Title: CHCHD6 (MICOS complex subunit MIC25) in Gallus gallus

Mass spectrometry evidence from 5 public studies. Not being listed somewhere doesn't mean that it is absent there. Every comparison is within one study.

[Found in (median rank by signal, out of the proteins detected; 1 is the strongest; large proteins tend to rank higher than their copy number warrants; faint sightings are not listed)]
  liver | no. 1000 of 5300 (1 study)
  brain | no. 1300 of 6300 (1 study)
  midbrain | no. 1800 of 5800 (1 study)
  embryonic fibroblasts | no. 1500 of 2300 (1 study)

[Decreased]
  day 6 vs day 1 of chondrogenic culture, in chondrogenic micromass cultures from chicken embryonic limb bud chondroprogenitor cells: quantified only in Day 1 (n=3)